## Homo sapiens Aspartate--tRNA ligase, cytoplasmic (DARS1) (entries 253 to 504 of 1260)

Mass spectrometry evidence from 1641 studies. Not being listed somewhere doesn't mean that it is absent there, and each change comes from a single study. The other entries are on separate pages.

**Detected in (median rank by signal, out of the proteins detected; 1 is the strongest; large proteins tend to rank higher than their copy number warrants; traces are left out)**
  colorectal cancer organoids — #330 of 4600 (4 studies, 100 to 700)
  induced regulatory T cells — #280 of 3500 (1 study)
  ACH-3P cells — #240 of 2600 (1 study)
  embryonic stem cells — #400 of 7100 (6 studies, 190 to 610)
  CD4+CCR6+ T cells — #340 of 5000 (1 study)
  neuroblastoma cells — #250 of 2700 (2 studies, 190 to 310)
  mobilized peripheral blood CD34+ cells — #440 of 8300 (1 study)
  OVCAR-8 cells — #380 of 6000 (3 studies, 380 to 490)
  MDA-MB-231 cells — #310 of 4100 (40 studies, middle half 230 to 430)
  glioblastoma tumor — #270 of 3100 (1 study)
  bone marrow stromal stem cells — #300 of 3700 (1 study)
  HFFF-TERT fibroblasts (Homo sapiens with Vaccinia virus) — #410 of 6900 (2 studies, 370 to 440)
  fibroblasts (Homo sapiens with Murine respirovirus) — #420 of 7300 (1 study)
  Expi293F cells — #290 of 3400 (1 study)
  ALL-SIL cells — #280 of 3300 (1 study)
  mesangial cells — #410 of 6800 (1 study)
  fibroblasts — #380 of 5700 (6 studies, 130 to 950)
  HFFF-TERT fibroblasts — #410 of 6900 (2 studies, 400 to 430)
  HPNE cells — #350 of 4900 (1 study)
  ABC-1 cells — #290 of 3300 (1 study)
  A431 cells — #390 of 6200 (4 studies, 320 to 450)
  Caco-2 cells — #340 of 4500 (7 studies, 210 to 690)
  ovarian carcinoma — #330 of 4400 (1 study)
  metastatic pancreatic ductal adenocarcinoma tumor — #420 of 7000 (1 study)
  BT-474 cells — #390 of 5800 (4 studies, 230 to 450)
  HLE-B3 cells — #340 of 4600 (1 study)
  ACHN cells — #300 of 3400 (1 study)
  AML cells — #390 of 5800 (4 studies, 260 to 1100)
  MUTZ-3 cells — #330 of 4200 (1 study)
  PeTa cells — #310 of 3700 (1 study)
  NCH82 cells — #260 of 2600 (1 study)
  KARPAS-45 cells — #300 of 3400 (1 study)
  LP-1 cells — #460 of 8100 (1 study)
  CD8+ CAR-T cells — #410 of 6400 (1 study)
  oral squamous cell carcinoma tissue — #210 of 1700 (1 study)
  Panc-1 cells — #380 of 5600 (8 studies, middle half 290 to 500)
  melanoma — #440 of 7300 (3 studies, 270 to 750)
  THP-1 cells — #340 of 4400 (20 studies, middle half 270 to 490)
  RPTEC/TERT1 cells — #300 of 3300 (2 studies, 260 to 340)
  MIA PaCa-2 cells — #370 of 5100 (13 studies, middle half 250 to 440)
  SUP-T1 cells — #270 of 2700 (2 studies, 180 to 360)
  peripheral blood leukocytes — #330 of 4100 (1 study)
  Huh7 cells (Homo sapiens with MERS coronavirus) — #430 of 6900 (1 study)
  SK-N-SH cells (Homo sapiens with Japanese encephalitis virus) — #300 of 3200 (1 study)
  ventricular zone — #270 of 2600 (1 study)
  NT2 cells — #410 of 6100 (2 studies, 370 to 450)
  Jurkat cells — #370 of 5000 (20 studies, middle half 210 to 530)
  DLD-1 cells — #330 of 3800 (9 studies, middle half 290 to 380)
  MRC-5 cells — #310 of 3500 (3 studies, 300 to 750)
  CA1 region of hippocampus — #390 of 5300 (1 study)
  CHME3 cells — #330 of 3800 (1 study)
  leukemic stem/progenitor cells — #470 of 7800 (1 study)
  fibroblasts (Homo sapiens with human cytomegalovirus) — #430 of 6600 (1 study)
  cultured adipocytes — #410 of 6000 (1 study)
  SK-N-SH cells (Homo sapiens with West Nile virus) — #300 of 3200 (1 study)
  pericytes — #430 of 6500 (1 study)
  iPSC-derived myoblasts — #410 of 5700 (1 study)
  HSB-2 cells — #310 of 3300 (1 study)
  SeAx cells — #320 of 3500 (1 study)
  B-ALL cells — #230 of 1800 (1 study)
  HEK293 cells — #400 of 5300 (54 studies, middle half 250 to 570)
  midbrain organoids — #360 of 4400 (2 studies, 330 to 390)
  chronic lymphocytic leukemia cells — #340 of 3800 (3 studies, 320 to 570)
  prostate tumor xenograft — #210 of 1500 (1 study)
  iris — #290 of 2800 (1 study)
  PSN1 cells — #520 of 8900 (1 study)
  cancer cell lines — #460 of 6900 (2 studies, 250 to 660)
  SW48 cells — #320 of 3400 (1 study)
  A375 cells — #420 of 5600 (16 studies, middle half 300 to 610)
  Huh7 cells (Homo sapiens with Severe acute respiratory syndrome coronavirus 2) — #430 of 5900 (2 studies, 310 to 550)
  SW1990 cells — #470 of 7000 (1 study)
  OV231 cells — #470 of 7200 (1 study)
  SK-OV-3 cells — #370 of 4400 (4 studies, 250 to 940)
  memory T cells — #420 of 5500 (1 study)
  RD cells — #490 of 7700 (2 studies, 440 to 550)
  pancreatic tumor epithelium — #320 of 3200 (1 study)
  Calu-3 cells — #490 of 7400 (2 studies, 480 to 500)
  NCI-H2030 cells — #420 of 5600 (2 studies, 410 to 430)
  A549 cells (Homo sapiens with Influenza A virus) — #480 of 7100 (4 studies, 260 to 810)
  cancer-associated fibroblasts — #460 of 6700 (2 studies, 410 to 520)
  H1792 cells — #310 of 2900 (1 study)
  PC-3 and PC-3M cells — #290 of 2600 (1 study)
  A549-ACE2 cells (Homo sapiens with Severe acute respiratory syndrome-related coronavirus) — #430 of 5700 (1 study)
  DAOY cells — #440 of 5900 (2 studies, 370 to 510)
  dental pulp stem cells — #380 of 4400 (1 study)
  pancreatic β-like cell spheroids — #280 of 2400 (1 study)
  bronchial epithelial cells (Homo sapiens with Severe acute respiratory syndrome coronavirus 2) — #420 of 5400 (1 study)
  brainstem organoids — #320 of 3000 (1 study)
  A549-ACE2 cells — #430 of 5700 (3 studies, 380 to 520)
  A549 cells — #450 of 6200 (33 studies, middle half 330 to 590)
  EA.hy926 cells — #510 of 7900 (2 studies, 470 to 550)
  2102Ep cells — #330 of 3200 (1 study)
  neural progenitor cells — #440 of 5700 (5 studies, 230 to 1100)
  A549-ACE2 cells (Homo sapiens with Severe acute respiratory syndrome coronavirus 2) — #440 of 5700 (3 studies, 380 to 500)
  SUM159PT cells — #430 of 5600 (6 studies, 230 to 940)
  SK-MEL-147 cells — #520 of 8000 (1 study)
  T cells — #360 of 3700 (7 studies, 170 to 1000)
  MM.1S cells — #440 of 5600 (8 studies, middle half 340 to 720)
  Huh1 cells — #450 of 5900 (2 studies, 340 to 550)
  hepatic stellate cells — #470 of 6400 (1 study)
  bronchial epithelial cells (Homo sapiens with Severe acute respiratory syndrome-related coronavirus) — #430 of 5400 (1 study)
  blood platelets — #300 of 2600 (4 studies, 190 to 770)
  SK-N-SH cells — #340 of 3300 (1 study)
  iPSC-derived neuronal cells — #520 of 7600 (1 study)
  liver metastasis — #500 of 7000 (1 study)
  trophoblast stem cells — #430 of 5200 (2 studies, 320 to 530)
  CD34+ bone marrow cells — #380 of 4100 (1 study)
  triple-negative breast cancer cells — #280 of 2300 (1 study)
  induced neurons — #460 of 5900 (5 studies, 310 to 890)
  naive T cells — #440 of 5400 (1 study)
  CD4+ CAR-T cells — #430 of 5100 (1 study)
  stem cell-derived cardiomyocyte aggregates — #380 of 4000 (1 study)
  22Rv1 cells — #420 of 5100 (9 studies, middle half 360 to 560)
  glioma stem cells — #500 of 7000 (3 studies, 290 to 600)
  OE33 cells — #410 of 4600 (2 studies, 160 to 650)
  HT-29 cells — #510 of 7100 (6 studies, 250 to 810)
  1BR3-hTERT cells — #520 of 7400 (1 study)
  OE19 cells — #340 of 3200 (1 study)
  hTERT RPE-1 cells — #510 of 7100 (3 studies, 420 to 680)
  A2780 cells — #470 of 6100 (4 studies, 390 to 650)
  BLM cells — #530 of 7700 (1 study)
  nasal epithelium ALI culture (Homo sapiens with Severe acute respiratory syndrome coronavirus 2) — #400 of 4300 (1 study)
  NBL-S cells — #380 of 3900 (1 study)
  ARPE-19 cells — #500 of 6600 (2 studies, 480 to 510)
  glioblastoma — #350 of 3200 (7 studies, 220 to 1200)
  A549 cells (Homo sapiens with Influenza B virus) — #450 of 5300 (1 study)
  THP-1 cells (Homo sapiens with Mycobacterium marinum) — #340 of 3100 (1 study)
  AC16 cells — #500 of 6500 (2 studies, 370 to 620)
  skin dermal-epidermal junction — #190 of 920 (1 study)
  HCC1937 cells — #400 of 4100 (1 study)
  retina — #400 of 4100 (2 studies, 280 to 520)
  iPSC-derived retinal pigment epithelium — #540 of 7600 (1 study)
  92-1 cells — #340 of 2900 (1 study)
  exocrine pancreas parenchyma — #310 of 2500 (1 study)
  LUHMES cells — #430 of 4700 (2 studies, 390 to 470)
  skin fibroblasts — #390 of 3900 (10 studies, middle half 330 to 610)
  MelJuSo cells — #440 of 5000 (2 studies, 310 to 580)
  colorectal tumor — #400 of 4000 (5 studies, 360 to 830)
  KM12C cells — #520 of 6800 (1 study)
  naive pluripotent stem cells — #410 of 4300 (1 study)
  astrocytes — #400 of 4000 (3 studies, 260 to 450)
  nasal epithelium ALI culture — #410 of 4300 (1 study)
  T47D cells — #410 of 4300 (8 studies, middle half 360 to 500)
  HFFF-TERT fibroblasts (Homo sapiens with human cytomegalovirus) — #480 of 5800 (1 study)
  Huh7 cells — #530 of 7000 (12 studies, middle half 300 to 740)
  DU145 cells — #500 of 6200 (2 studies, 300 to 690)
  pancreatic ductal adenocarcinoma xenograft (Homo sapiens with Mus musculus) — #330 of 2800 (1 study)
  KM12L4a cells — #470 of 5600 (1 study)
  peripheral blood leukemia cells — #470 of 5600 (3 studies, 420 to 480)
  lung tumor — #440 of 4700 (5 studies, 390 to 860)
  trophectoderm stem cells — #350 of 3000 (1 study)
  T24 cells — #420 of 4400 (4 studies, 190 to 560)
  SEM cells — #580 of 8100 (1 study)
  foreskin fibroblasts — #350 of 3000 (3 studies, 330 to 670)
  HEK293T cells (Homo sapiens with Severe acute respiratory syndrome coronavirus 2) — #460 of 5200 (1 study)
  HEK293A cells — #420 of 4400 (1 study)
  colon cancer cells — #500 of 6100 (1 study)
  low-density neutrophils — #370 of 3200 (1 study)
  mesenchymal stem cells — #450 of 4800 (4 studies, 330 to 600)
  RCC4 cells — #520 of 6300 (1 study)
  JJN-3 cells — #600 of 8400 (1 study)
  dermal microvascular endothelial cells — #530 of 6700 (2 studies, 440 to 620)
  HUVEC — #510 of 6000 (7 studies, 340 to 890)
  H9 embryonic stem cells — #440 of 4600 (1 study)
  NCM460 cells — #240 of 1300 (1 study)
  synovial fibroblasts — #520 of 6000 (1 study)
  OPM-2 cells — #600 of 8100 (1 study)
  meibomian gland carcinoma cells — #410 of 3800 (1 study)
  gingival fibroblasts (Homo sapiens with Human alphaherpesvirus 1) — #480 of 5200 (1 study)
  synovial membrane — #560 of 7000 (1 study)
  MCF7 cells — #430 of 4100 (38 studies, middle half 320 to 560)
  BT40 cells — #460 of 4600 (1 study)
  pancreatic tumor — #480 of 5100 (4 studies, 430 to 550)
  H460 cells — #460 of 4800 (2 studies, 270 to 660)
  cardiac fibroblasts — #380 of 3200 (2 studies, 290 to 470)
  MCF10A cells — #390 of 3400 (11 studies, middle half 350 to 540)
  prostate cancer organoids — #570 of 7100 (1 study)
  lung alveoli — #280 of 1700 (1 study)
  pancreas — #410 of 3600 (6 studies, 260 to 1100)
  C-28/I2 cells — #420 of 3800 (1 study)
  LN-18 cells — #320 of 2300 (1 study)
  KMS-34 cells — #460 of 4700 (1 study)
  HPDE cells — #340 of 2500 (1 study)
  hCMEC/D3 cells — #510 of 5500 (2 studies, 190 to 820)
  tumor — #540 of 6200 (1 study)
  bone marrow plasma cells — #480 of 4900 (2 studies, 250 to 720)
  cortical plate — #350 of 2600 (1 study)
  breast tumor — #390 of 3200 (9 studies, middle half 370 to 550)
  testis — #430 of 3900 (2 studies, 390 to 460)
  monocytes (Homo sapiens with Zika virus) — #370 of 2800 (1 study)
  3D bone model — #400 of 3300 (1 study)
  HSC-6 cells — #390 of 3200 (1 study)
  NCI-H1650 cells — #400 of 3300 (1 study)
  pleura — #520 of 5500 (1 study)
  oral squamous cell carcinoma — #470 of 4600 (1 study)
  bone marrow stromal cells — #370 of 2800 (2 studies, 220 to 520)
  pluripotent stem cells — #520 of 5600 (1 study)
  iPSC-derived cortical neurons — #520 of 5500 (2 studies, 460 to 570)
  stem cell-derived islets — #480 of 4700 (1 study)
  pancreatic cancer cells — #550 of 6300 (3 studies, 400 to 590)
  metastatic tumor — #320 of 2100 (1 study)
  organotypic epidermis — #570 of 6700 (1 study)
  bone marrow reticulocytes — #290 of 1700 (1 study)
  MEG-01 cells — #600 of 7300 (2 studies, 500 to 700)
  differentiated neurons — #400 of 3200 (1 study)
  hematopoietic stem cells — #420 of 3500 (1 study)
  SNU-387 cells — #560 of 6300 (2 studies, 510 to 610)
  peripheral blood AML blasts — #530 of 5500 (1 study)
  NUGC cells — #340 of 2200 (1 study)
  QBI-293 cells — #590 of 7000 (1 study)
  RPMI-8226 cells — #500 of 4900 (3 studies, 180 to 500)
  AML blasts — #540 of 5800 (2 studies)
  NLF cells — #420 of 3600 (1 study)
  granulosa cells — #450 of 4000 (4 studies, 260 to 520)
  astrocytes (Homo sapiens with Severe acute respiratory syndrome coronavirus 2) — #530 of 5600 (1 study)
  bone marrow mesenchymal stromal cells — #500 of 4800 (2 studies, 380 to 620)
  pluripotent stem cell-derived neurons — #460 of 4100 (1 study)
  patient-derived glioblastoma cells — #460 of 4100 (1 study)
  perirhinal cortex — #500 of 4900 (1 study)
  neuroepithelial stem cells — #410 of 3200 (1 study)
  Capan-2 cells — #360 of 2400 (3 studies, 230 to 420)
  NCI-H929 cells — #670 of 8500 (1 study)
  pericytes (Homo sapiens with Human immunodeficiency virus 1 with Severe acute respiratory syndrome coronavirus 2) — #590 of 6500 (1 study)
  bronchial epithelial cells — #440 of 3700 (3 studies, 430 to 500)
  pancreatic islets — #500 of 4700 (3 studies, 250 to 520)
  skull bone marrow — #480 of 4300 (1 study)
  ChiPS4 cells — #450 of 3900 (1 study)
  BeWo b30 cells — #460 of 4000 (1 study)
  honeycomb cyst airway — #440 of 3500 (1 study)
  VCaP cells — #580 of 6300 (2 studies, 500 to 660)
  keratinocytes — #470 of 4100 (6 studies, 250 to 1100)
  double-positive cells — #560 of 5800 (1 study)
  HaCaT cells — #350 of 2300 (10 studies, middle half 300 to 530)
  CFPAC-1 cells — #350 of 2200 (2 studies, 340 to 350)
  THP-1 macrophages — #470 of 4000 (10 studies, middle half 370 to 690)
  lung airway cells — #290 of 1500 (1 study)
  mature scar — #280 of 1400 (1 study)
  iPSC-derived neurons — #610 of 6800 (6 studies, 260 to 1100)
  OVCAR-3 cells — #640 of 7300 (3 studies, 390 to 640)
  myoblasts — #380 of 2700 (2 studies, 330 to 440)
  LS174T cells — #510 of 4700 (2 studies, 290 to 740)
  HD-MB03 cells — #490 of 4300 (2 studies, 430 to 550)
  lung adenocarcinoma cells — #560 of 5600 (3 studies, 380 to 860)
  skeletal muscle organoids — #230 of 920 (1 study)
  iPSC-derived astrocytes (Homo sapiens with JC polyomavirus) — #660 of 7600 (1 study)
  H4 cells — #540 of 5100 (1 study)
  astrocytes (Homo sapiens with Human immunodeficiency virus 1 with Severe acute respiratory syndrome coronavirus 2) — #570 of 5600 (1 study)
  JSQ-3 cells — #440 of 3300 (1 study)
  Caki-1 cells — #400 of 2800 (2 studies, 320 to 480)
  neurons — #580 of 5800 (1 study)
  aortic endothelial cells — #600 of 6100 (2 studies, 440 to 770)
  HPAC cells — #380 of 2400 (3 studies, 360 to 690)